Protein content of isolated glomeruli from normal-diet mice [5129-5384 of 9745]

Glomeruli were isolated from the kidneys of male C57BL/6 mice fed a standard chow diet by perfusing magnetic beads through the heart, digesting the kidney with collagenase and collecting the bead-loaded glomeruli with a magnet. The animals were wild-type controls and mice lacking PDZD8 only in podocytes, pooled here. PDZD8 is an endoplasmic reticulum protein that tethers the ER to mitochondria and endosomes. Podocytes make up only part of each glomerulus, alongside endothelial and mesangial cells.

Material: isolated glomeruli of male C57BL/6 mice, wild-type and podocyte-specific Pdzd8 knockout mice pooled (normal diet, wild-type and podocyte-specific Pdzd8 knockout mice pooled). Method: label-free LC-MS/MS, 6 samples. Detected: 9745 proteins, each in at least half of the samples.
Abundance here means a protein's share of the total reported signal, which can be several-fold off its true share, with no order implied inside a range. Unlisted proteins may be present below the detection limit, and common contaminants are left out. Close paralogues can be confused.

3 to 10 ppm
{"symbol": "Aars2", "protein": "Alanine--tRNA ligase, mitochondrial"}
{"symbol": "Abcd4", "protein": "Lysosomal cobalamin transporter ABCD4"}
{"symbol": "Abhd13", "protein": "Protein ABHD13"}
{"symbol": "Abl1", "protein": "Tyrosine-protein kinase ABL1"}
{"symbol": "Abl2", "protein": "Tyrosine-protein kinase ABL2"}
{"symbol": "Accs", "protein": "1-aminocyclopropane-1-carboxylate synthase-like protein 1"}
{"symbol": "Acsm5", "protein": "Acyl-coenzyme A synthetase ACSM5, mitochondrial"}
{"symbol": "Actr8", "protein": "Actin-related protein 8"}
{"symbol": "Adam15", "protein": "Disintegrin and metalloproteinase domain-containing protein 15"}
{"symbol": "Adam22", "protein": "Disintegrin and metalloproteinase domain-containing protein 22"}
{"symbol": "Agtr1a", "protein": "Type-1 angiotensin II receptor A"}
{"symbol": "Akt1s1", "protein": "Proline-rich AKT1 substrate 1"}
{"symbol": "Aldoc", "protein": "Fructose-bisphosphate aldolase C"}
{"symbol": "Alox5ap", "protein": "Arachidonate 5-lipoxygenase-activating protein"}
{"symbol": "Ankib1", "protein": "Ankyrin repeat and IBR domain-containing protein 1"}
{"symbol": "Apba3", "protein": "Amyloid-beta A4 precursor protein-binding family A member 3"}
{"symbol": "Apoa4", "protein": "Apolipoprotein A-IV"}
{"symbol": "Ark2n", "protein": "Protein ARK2N"}
{"symbol": "Armcx3", "protein": "Armadillo repeat-containing X-linked protein 3"}
{"symbol": "Ash1l", "protein": "Histone-lysine N-methyltransferase ASH1L"}
{"symbol": "Atp6ap2", "protein": "Renin receptor"}
{"symbol": "Atp6v0a2", "protein": "V-type proton ATPase 116 kDa subunit a 2"}
{"symbol": "B3galt6", "protein": "Beta-1,3-galactosyltransferase 6"}
{"symbol": "Bmal1", "protein": "Basic helix-loop-helix ARNT-like protein 1"}
{"symbol": "Brat1", "protein": "Integrator complex assembly factor BRAT1"}
{"symbol": "Brd8", "protein": "Bromodomain-containing protein 8"}
{"symbol": "C8g", "protein": "Complement component C8 gamma chain"}
{"symbol": "Cars2", "protein": "Probable cysteine--tRNA ligase, mitochondrial"}
{"symbol": "Cbfb", "protein": "Core-binding factor subunit beta"}
{"symbol": "Cbx7", "protein": "Chromobox protein homolog 7"}
{"symbol": "Ccdc43", "protein": "Coiled-coil domain-containing protein 43"}
{"symbol": "Ccdc9b", "protein": "Coiled-coil domain-containing protein 9B"}
{"symbol": "Cdk13", "protein": "Cyclin-dependent kinase 13"}
{"symbol": "Cep43", "protein": "Centrosomal protein 43"}
{"symbol": "Cetn3", "protein": "Centrin-3"}
{"symbol": "Cfap418", "protein": "Cilia- and flagella-associated protein 418"}
{"symbol": "Cisd3", "protein": "CDGSH iron-sulfur domain-containing protein 3, mitochondrial"}
{"symbol": "Cltrn", "protein": "Collectrin"}
{"symbol": "Cmip", "protein": "C-Maf-inducing protein"}
{"symbol": "Cmtm6", "protein": "CKLF-like MARVEL transmembrane domain-containing protein 6"}
{"symbol": "Col1a1", "protein": "Collagen alpha-1(I) chain"}
{"symbol": "Cplx2", "protein": "Complexin-2"}
{"symbol": "Crebbp", "protein": "Histone lysine acetyltransferase CREBBP"}
{"symbol": "Crtc1", "protein": "CREB-regulated transcription coactivator 1"}
{"symbol": "Csprs", "protein": "Component of Sp100-rs"}
{"symbol": "Ctbs", "protein": "Di-N-acetylchitobiase"}
{"symbol": "Ctdnep1", "protein": "CTD nuclear envelope phosphatase 1"}
{"symbol": "Cth", "protein": "Cystathionine gamma-lyase"}
{"symbol": "Cuedc1", "protein": "CUE domain-containing protein 1"}
{"symbol": "Cyld", "protein": "Ubiquitin carboxyl-terminal hydrolase CYLD"}
{"symbol": "Dctn6", "protein": "Dynactin subunit 6"}
{"symbol": "Ddx10", "protein": "Probable ATP-dependent RNA helicase DDX10"}
{"symbol": "Dennd2a", "protein": "DENN domain-containing protein 2A"}
{"symbol": "Dhx35", "protein": "RNA helicase"}
{"symbol": "Dnaaf10", "protein": "Dynein axonemal assembly factor 10"}
{"symbol": "Dnajb6", "protein": "DnaJ homolog subfamily B member 6"}
{"symbol": "Dnajc16", "protein": "DnaJ homolog subfamily C member 16"}
{"symbol": "Dnajc24", "protein": "DnaJ homolog subfamily C member 24"}
{"symbol": "Eif1a", "protein": "Eukaryotic translation initiation factor 1A"}
{"symbol": "Eif2ak4", "protein": "eIF-2-alpha kinase GCN2"}
{"symbol": "Eif4enif1", "protein": "Eukaryotic translation initiation factor 4E transporter"}
{"symbol": "Emc10", "protein": "ER membrane protein complex subunit 10"}
{"symbol": "Emsy", "protein": "BRCA2-interacting transcriptional repressor EMSY"}
{"symbol": "Enpp5", "protein": "Ectonucleotide pyrophosphatase/phosphodiesterase family member 5"}
{"symbol": "Erc2", "protein": "ERC protein 2"}
{"symbol": "Ercc2", "protein": "General transcription and DNA repair factor IIH helicase subunit XPD"}
{"symbol": "F2", "protein": "Prothrombin"}
{"symbol": "F5", "protein": "Coagulation factor V"}
{"symbol": "F8", "protein": "Coagulation factor VIII"}
{"symbol": "Fam120b", "protein": "Constitutive coactivator of peroxisome proliferator-activated receptor gamma"}
{"symbol": "Fam171a1", "protein": "Family with sequence similarity 171, member A1"}
{"symbol": "Fgd6", "protein": "FYVE, RhoGEF and PH domain-containing protein 6"}
{"symbol": "Frem2", "protein": "FRAS1-related extracellular matrix protein 2"}
{"symbol": "Frmd4a", "protein": "FERM domain-containing protein 4A"}
{"symbol": "Fuom", "protein": "Fucose mutarotase"}
{"symbol": "Galnt7", "protein": "N-acetylgalactosaminyltransferase 7"}
{"symbol": "Gba2", "protein": "Non-lysosomal glucosylceramidase"}
{"symbol": "Gfod1", "protein": "Glucose-fructose oxidoreductase domain-containing protein 1"}
{"symbol": "Gga3", "protein": "ADP-ribosylation factor-binding protein GGA3"}
{"symbol": "Ggh", "protein": "Gamma-glutamyl hydrolase"}
{"symbol": "Glmn", "protein": "Glomulin"}
{"symbol": "Golm1", "protein": "Golgi membrane protein 1"}
{"symbol": "Gpr107", "protein": "Protein GPR107"}
{"symbol": "Gpx7", "protein": "Glutathione peroxidase 7"}
{"symbol": "Gramd1b", "protein": "Protein Aster-B"}
{"symbol": "Hapln1", "protein": "Hyaluronan and proteoglycan link protein 1"}
{"symbol": "Hccs", "protein": "Holocytochrome c-type synthase"}
{"symbol": "Hdhd3", "protein": "Haloacid dehalogenase-like hydrolase domain-containing protein 3"}
{"symbol": "Heatr6", "protein": "HEAT repeat-containing protein 6"}
{"symbol": "Hid1", "protein": "Protein HID1"}
{"symbol": "Hmg20a", "protein": "High mobility group protein 20A"}
{"symbol": "Hmgcs1", "protein": "Hydroxymethylglutaryl-CoA synthase, cytoplasmic"}
{"symbol": "Hsd3b4", "protein": "NADPH-dependent 3-keto-steroid reductase Hsd3b4"}
{"symbol": "Igha", "protein": "Immunoglobulin heavy constant alpha"}
{"symbol": "Ikbip", "protein": "Inhibitor of nuclear factor kappa-B kinase-interacting protein"}
{"symbol": "Impa2", "protein": "Inositol monophosphatase 2"}
{"symbol": "Inpp4b", "protein": "Type II inositol 3,4-bisphosphate 4-phosphatase"}
{"symbol": "Ints14", "protein": "Integrator complex subunit 14"}
{"symbol": "Itih4", "protein": "Inter alpha-trypsin inhibitor, heavy chain 4"}
{"symbol": "Iws1", "protein": "Protein IWS1 homolog"}
{"symbol": "Iyd", "protein": "Iodotyrosine deiodinase 1"}
{"symbol": "Jak2", "protein": "Tyrosine-protein kinase JAK2"}
{"symbol": "Kansl3", "protein": "KAT8 regulatory NSL complex subunit 3"}
{"symbol": "Klf3", "protein": "Krueppel-like factor 3"}
{"symbol": "Klhl11", "protein": "Kelch-like protein 11"}
{"symbol": "Kmt2b", "protein": "Histone-lysine N-methyltransferase 2B"}
{"symbol": "Kpna4", "protein": "Importin subunit alpha-3"}
{"symbol": "Krit1", "protein": "Krev interaction trapped protein 1"}
{"symbol": "Krr1", "protein": "KRR1 small subunit processome component homolog"}
{"symbol": "Leng8", "protein": "Leukocyte receptor cluster member 8 homolog"}
{"symbol": "Lrsam1", "protein": "E3 ubiquitin-protein ligase LRSAM1"}
{"symbol": "Lsp1", "protein": "Lymphocyte-specific protein 1"}
{"symbol": "Maged2", "protein": "MAGE family member D2"}
{"symbol": "Map2k5", "protein": "Dual specificity mitogen-activated protein kinase kinase 5"}
{"symbol": "Marveld2", "protein": "MARVEL domain-containing protein 2"}
{"symbol": "Mau2", "protein": "MAU2 chromatid cohesion factor homolog"}
{"symbol": "Mbd3", "protein": "Methyl-CpG-binding domain protein 3"}
{"symbol": "Mcfd2", "protein": "Multiple coagulation factor deficiency protein 2 homolog"}
{"symbol": "Mcm2", "protein": "DNA replication licensing factor MCM2"}
{"symbol": "Med17", "protein": "Mediator of RNA polymerase II transcription subunit 17"}
{"symbol": "Med8", "protein": "Mediator of RNA polymerase II transcription subunit 8"}
{"symbol": "Meis3", "protein": "Homeobox protein Meis3"}
{"symbol": "Mgst1", "protein": "Microsomal glutathione S-transferase 1"}
{"symbol": "Mief1", "protein": "Mitochondrial dynamics protein MID51"}
{"symbol": "Mmab", "protein": "Corrinoid adenosyltransferase MMAB"}
{"symbol": "Morf4l2", "protein": "Mortality factor 4-like protein 2"}
{"symbol": "Mrpl1", "protein": "Large ribosomal subunit protein uL1m"}
{"symbol": "Mrpl10", "protein": "Large ribosomal subunit protein uL10m"}
{"symbol": "Mrpl18", "protein": "Large ribosomal subunit protein uL18m"}
{"symbol": "Mrpl20", "protein": "Large ribosomal subunit protein bL20m"}
{"symbol": "Mrpl40", "protein": "Large ribosomal subunit protein mL40"}
{"symbol": "Mrpl41", "protein": "Large ribosomal subunit protein mL41"}
{"symbol": "Mrps2", "protein": "Small ribosomal subunit protein uS2m"}
{"symbol": "Mrps26", "protein": "Small ribosomal subunit protein mS26"}
{"symbol": "Mylk3", "protein": "Myosin light chain kinase 3"}
{"symbol": "Nacc2", "protein": "Nucleus accumbens-associated protein 2"}
{"symbol": "Napepld", "protein": "N-acyl-phosphatidylethanolamine-hydrolyzing phospholipase D"}
{"symbol": "Ncoa7", "protein": "Nuclear receptor coactivator 7"}
{"symbol": "Ndel1", "protein": "Nuclear distribution protein nudE-like 1"}
{"symbol": "Nfatc1", "protein": "Nuclear factor of activated T-cells, cytoplasmic 1"}
{"symbol": "Nfia", "protein": "Nuclear factor 1 A-type"}
{"symbol": "Nfkbib", "protein": "NF-kappa-B inhibitor beta"}
{"symbol": "Nip7", "protein": "60S ribosome subunit biogenesis protein NIP7 homolog"}
{"symbol": "Nkiras2", "protein": "NF-kappa-B inhibitor-interacting Ras-like protein 2"}
{"symbol": "Nop14", "protein": "Nucleolar protein 14"}
{"symbol": "Ntrk3", "protein": "NT-3 growth factor receptor"}
{"symbol": "Ovca2", "protein": "Esterase OVCA2"}
{"symbol": "Pam16", "protein": "Mitochondrial import inner membrane translocase subunit TIM16"}
{"symbol": "Pank1", "protein": "Pantothenate kinase 1"}
{"symbol": "Pcdhgc3", "protein": "Protocadherin gamma C3"}
{"symbol": "Pcolce", "protein": "Procollagen C-endopeptidase enhancer 1"}
{"symbol": "Pctp", "protein": "Phosphatidylcholine transfer protein"}
{"symbol": "Pde8b", "protein": "High affinity cAMP-specific and IBMX-insensitive 3',5'-cyclic phosphodiesterase 8B"}
{"symbol": "Pgap1", "protein": "GPI inositol-deacylase"}
{"symbol": "Phyh", "protein": "Phytanoyl-CoA dioxygenase, peroxisomal"}
{"symbol": "Pigo", "protein": "GPI ethanolamine phosphate transferase 3, catalytic subunit"}
{"symbol": "Plaat3", "protein": "Phospholipase A and acyltransferase 3"}
{"symbol": "Plekha6", "protein": "Pleckstrin homology domain-containing family A member 6"}
{"symbol": "Plekhg5", "protein": "Pleckstrin homology domain-containing family G member 5"}
{"symbol": "Plekhm2", "protein": "Pleckstrin homology domain-containing family M member 2"}
{"symbol": "Plg", "protein": "Plasminogen"}
{"symbol": "Polr3f", "protein": "DNA-directed RNA polymerase III subunit RPC6"}
{"symbol": "Pou2f1", "protein": "POU domain, class 2, transcription factor 1"}
{"symbol": "Ppil3", "protein": "Peptidyl-prolyl cis-trans isomerase-like 3"}
{"symbol": "Ppt1", "protein": "Palmitoyl-protein thioesterase 1"}
{"symbol": "Prdm2", "protein": "PR domain-containing 2, with ZNF domain"}
{"symbol": "Prex1", "protein": "Phosphatidylinositol 3,4,5-trisphosphate-dependent Rac exchanger 1 protein"}
{"symbol": "Prkab2", "protein": "5'-AMP-activated protein kinase subunit beta-2"}
{"symbol": "Prxl2b", "protein": "Prostamide/prostaglandin F synthase"}
{"symbol": "Ptrhd1", "protein": "Putative peptidyl-tRNA hydrolase PTRHD1"}
{"symbol": "Pxdc1", "protein": "PX domain-containing protein 1"}
{"symbol": "Qsox2", "protein": "Sulfhydryl oxidase 2"}
{"symbol": "Qtrt2", "protein": "Queuine tRNA-ribosyltransferase accessory subunit 2"}
{"symbol": "Rab2b", "protein": "Ras-related protein Rab-2B"}
{"symbol": "Rabl3", "protein": "Rab-like protein 3"}
{"symbol": "Ralbp1", "protein": "RalA-binding protein 1"}
{"symbol": "Rbm19", "protein": "Probable RNA-binding protein 19"}
{"symbol": "Rbm4", "protein": "RNA-binding protein 4"}
{"symbol": "Rbpms2", "protein": "RNA-binding protein with multiple splicing 2"}
{"symbol": "Rere", "protein": "Arginine-glutamic acid dipeptide repeats protein"}
{"symbol": "Rexo4", "protein": "RNA exonuclease 4"}
{"symbol": "Riok3", "protein": "Serine/threonine-protein kinase RIO3"}
{"symbol": "Ripk2", "protein": "Receptor-interacting serine/threonine-protein kinase 2"}
{"symbol": "Rp2", "protein": "Protein XRP2"}
{"symbol": "Rpl29", "protein": "Large ribosomal subunit protein eL29"}
{"symbol": "Rps6kb1", "protein": "Ribosomal protein S6 kinase beta-1"}
{"symbol": "Rreb1", "protein": "Ras-responsive element-binding protein 1"}
{"symbol": "Rrp1b", "protein": "Ribosomal RNA processing protein 1 homolog B"}
{"symbol": "Rusc2", "protein": "AP-4 complex accessory subunit RUSC2"}
{"symbol": "Sars2", "protein": "Serine--tRNA ligase, mitochondrial"}
{"symbol": "Sdad1", "protein": "Protein SDA1 homolog"}
{"symbol": "Secisbp2l", "protein": "Selenocysteine insertion sequence-binding protein 2-like"}
{"symbol": "Selenom", "protein": "Selenoprotein M"}
{"symbol": "Selenot", "protein": "Thioredoxin reductase-like selenoprotein T"}
{"symbol": "Sema4c", "protein": "Semaphorin-4C"}
{"symbol": "Senp3", "protein": "Sentrin-specific protease 3"}
{"symbol": "Serping1", "protein": "Plasma protease C1 inhibitor"}
{"symbol": "Sgk3", "protein": "Serine/threonine-protein kinase Sgk3"}
{"symbol": "Sh3bp5l", "protein": "SH3 domain-binding protein 5-like"}
{"symbol": "She", "protein": "SH2 domain-containing adapter protein E"}
{"symbol": "Sik2", "protein": "Serine/threonine-protein kinase SIK2"}
{"symbol": "Slc25a21", "protein": "Mitochondrial 2-oxodicarboxylate carrier"}
{"symbol": "Slc25a36", "protein": "Solute carrier family 25 member 36"}
{"symbol": "Slc25a40", "protein": "Mitochondrial glutathione transporter SLC25A40"}
{"symbol": "Slc25a46", "protein": "Mitochondrial outer membrane protein SLC25A46"}
{"symbol": "Slc6a19", "protein": "Sodium-dependent neutral amino acid transporter B(0)AT1"}
{"symbol": "Slu7", "protein": "Pre-mRNA-splicing factor SLU7"}
{"symbol": "Slx9", "protein": "Ribosome biogenesis protein SLX9 homolog"}
{"symbol": "Smcr8", "protein": "Guanine nucleotide exchange protein SMCR8"}
{"symbol": "Sncaip", "protein": "Synphilin-1"}
{"symbol": "Sp3", "protein": "Transcription factor Sp3"}
{"symbol": "Srgap3", "protein": "SLIT-ROBO Rho GTPase-activating protein 3"}
{"symbol": "Srms", "protein": "Tyrosine-protein kinase Srms"}
{"symbol": "Stx18", "protein": "Syntaxin-18"}
{"symbol": "Stxbp4", "protein": "Syntaxin-binding protein 4"}
{"symbol": "Surf1", "protein": "Surfeit locus protein 1"}
{"symbol": "Synj2", "protein": "Synaptojanin-2"}
{"symbol": "Tatdn1", "protein": "Deoxyribonuclease TATDN1"}
{"symbol": "Tbxa2r", "protein": "Thromboxane A2 receptor"}
{"symbol": "Tfcp2", "protein": "Alpha-globin transcription factor CP2"}
{"symbol": "Tgoln1", "protein": "Trans-Golgi network integral membrane protein 1"}
{"symbol": "Tle5", "protein": "TLE family member 5"}
{"symbol": "Tmed8", "protein": "Protein TMED8"}
{"symbol": "Tmem104", "protein": "Transmembrane protein 104"}
{"symbol": "Tmem165", "protein": "Putative divalent cation/proton antiporter TMEM165"}
{"symbol": "Tmem168", "protein": "Transmembrane protein 168"}
{"symbol": "Tmem260", "protein": "Protein O-mannosyl-transferase TMEM260"}
{"symbol": "Tmem41b", "protein": "Transmembrane protein 41B"}
{"symbol": "Tmem59", "protein": "Transmembrane protein 59"}
{"symbol": "Tmem67", "protein": "Meckelin"}
{"symbol": "Tprn", "protein": "Taperin"}
{"symbol": "Trafd1", "protein": "TRAF-type zinc finger domain-containing protein 1"}
{"symbol": "Trim26", "protein": "Tripartite motif-containing protein 26"}
{"symbol": "Trim41", "protein": "E3 ubiquitin-protein ligase TRIM41"}
{"symbol": "Trmt10c", "protein": "tRNA methyltransferase 10 homolog C"}
{"symbol": "Tssc4", "protein": "U5 small nuclear ribonucleoprotein TSSC4"}
{"symbol": "Ttc33", "protein": "Tetratricopeptide repeat protein 33"}
{"symbol": "Tyw1", "protein": "S-adenosyl-L-methionine-dependent tRNA 4-demethylwyosine synthase TYW1"}
{"symbol": "Ube2r2", "protein": "Ubiquitin-conjugating enzyme E2 R2"}
{"symbol": "Ubl7", "protein": "Ubiquitin-like protein 7"}
{"symbol": "Uhrf1bp1", "protein": "UHRF1 (ICBP90)-binding protein 1"}
{"symbol": "Urb2", "protein": "URB2 ribosome biogenesis 2 homolog (S. cerevisiae)"}
{"symbol": "Usp32", "protein": "Ubiquitin carboxyl-terminal hydrolase 32"}
{"symbol": "Utp4", "protein": "U3 small nucleolar RNA-associated protein 4 homolog"}
{"symbol": "Uvssa", "protein": "UV-stimulated scaffold protein A"}
{"symbol": "Vars2", "protein": "Valine--tRNA ligase, mitochondrial"}
{"symbol": "Vcam1", "protein": "Vascular cell adhesion protein 1"}
{"symbol": "Wdr24", "protein": "GATOR2 complex protein WDR24"}
{"symbol": "Wdr4", "protein": "tRNA (guanine-N(7)-)-methyltransferase non-catalytic subunit WDR4"}
{"symbol": "Xylb", "protein": "Xylulose kinase"}
{"symbol": "Zbtb38", "protein": "CtBP-interacting BTB zinc finger protein"}
{"symbol": "Zer1", "protein": "Protein zer-1 homolog"}
{"symbol": "Zfx", "protein": "Zinc finger X-chromosomal protein"}
{"symbol": "Zhx1", "protein": "Zinc fingers and homeoboxes protein 1"}
{"symbol": "Znf24", "protein": "Zinc finger protein 24"}
{"symbol": "Znf800", "protein": "Zinc finger protein 800"}